Nucleoporin NDC1 (NDC1) in Saccharomyces cerevisiae

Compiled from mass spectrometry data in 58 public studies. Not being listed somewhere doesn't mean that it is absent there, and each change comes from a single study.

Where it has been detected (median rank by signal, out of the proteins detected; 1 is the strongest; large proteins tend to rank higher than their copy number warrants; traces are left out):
meiotic cells	no. 1400 of 2600 (1 study)
cultured cells	no. 1700 of 3700 (45 studies, middle half 1300 to 2000)

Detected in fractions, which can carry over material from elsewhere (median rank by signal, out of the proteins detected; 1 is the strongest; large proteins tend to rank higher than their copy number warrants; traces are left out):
cultured cells, 6,000 g pellet	no. 340 of 4000 (1 study)
cultured cells, ER membranes, Rtn1 immunoisolation	no. 230 of 1600 (1 study)
cultured cells, carbonate-washed membranes	no. 340 of 2900 (1 study)
cultured cells, nucleus	no. 380 of 3400 (1 study)
cultured cells, pellet fraction (high molecular weight complexes)	no. 250 of 830 (1 study)
cultured cells, vacuolar membrane	no. 450 of 2600 (1 study)
cultured cells, 3,000 g pellet	no. 670 of 3900 (1 study)
cultured cells, mitochondria	no. 640 of 3000 (3 studies, 500 to 1100)
cultured cells, chromatin	no. 810 of 4300 (2 studies, 550 to 1100)
cultured cells, ER membranes, Elo3 immunoisolation	no. 600 of 2100 (1 study)
cultured cells, crude membranes	no. 860 of 3500 (1 study)
cultured cells, 12,000 g pellet	no. 950 of 3600 (1 study)
cultured cells, 1,000 g pellet	no. 1000 of 3900 (1 study)

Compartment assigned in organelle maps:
nuclear envelope	yeast cells

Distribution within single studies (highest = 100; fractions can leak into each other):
fractions of cultured cells: ER membranes, Rtn1 immunoisolation 100, carbonate-washed membranes 37, crude membranes 16, whole 10
fractions of cultured cells: 6,000 g pellet 100, 3,000 g pellet 54, 1,000 g pellet 29, 12,000 g pellet 24, down to 24,000 g pellet 2

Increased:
10 h vs 0 h in sporulation medium, in diploid SK1 budding yeast cells: 1.7x (n=3)

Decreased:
Zeocin vs untreated, in wild-type cells, in chromatin fraction of alpha-factor G1-arrested Saccharomyces cerevisiae cells: 1.9x (n=3)
Hsf1 depletion with Msn2/Msn4 deletion vs wild type, at 37 °C for 60 min, in Saccharomyces cerevisiae cells: 1.6x (n=3)

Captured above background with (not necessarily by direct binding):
His-Hsc82 pull-down vs untagged strain pull-down, in cobalt-affinity pull-downs from UV-irradiated Saccharomyces cerevisiae W303 cells: 2.4x (n=3)
ALFA-tagged Lcb1 pull-down vs untagged control pull-down, in anti-ALFA pull-downs from Saccharomyces cerevisiae cells: 2.5x (n=3)
intermembrane space APEX vs no APEX, wild type, in streptavidin pull-downs of biotinylated proteins from isolated mitochondria of Saccharomyces cerevisiae: quantified only in WT IMS-APEX (n=4)

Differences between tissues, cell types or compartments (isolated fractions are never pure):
pellet vs supernatant fraction, unstressed, in high-speed sedimentation fractions of cross-linked lysate of Saccharomyces cerevisiae cells expressing Myc-tagged Tpk3: 13x higher (n=3)
Elo3-isolated ER membranes vs whole cell lysate, in Saccharomyces cerevisiae cells expressing Elo3 bait grown in SCD complete medium: 19x higher (n=3)
Rtn1-isolated ER membranes vs whole cell lysate, in Saccharomyces cerevisiae cells expressing Rtn1 bait grown in SCD complete medium: 12x higher (n=3)

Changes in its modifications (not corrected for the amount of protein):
S401 phosphorylation (P32500): 8 days of starvation vs exponential growth, both untreated, in Saccharomyces cerevisiae cells grown in SD medium: 6.7x lower (n=3)
S401 phosphorylation (P32500): starvation vs exponential growth, in Saccharomyces cerevisiae BY4741 cells: 6.8x lower (n=2)